# NDUFA4 mitochondrial complex associated (NDUFA4) in Felis catus [A0A2I2UYZ8]

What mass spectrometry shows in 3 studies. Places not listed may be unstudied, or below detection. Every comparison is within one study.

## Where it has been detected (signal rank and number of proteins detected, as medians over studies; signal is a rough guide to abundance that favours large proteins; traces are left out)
* skeletal muscle | rank 140 of 2100 (1 study)
* heart | rank 130 of 530 (1 study)
* oocytes | rank 390 of 3200 (1 study)
* connective tissue | rank 790 of 1800 (1 study)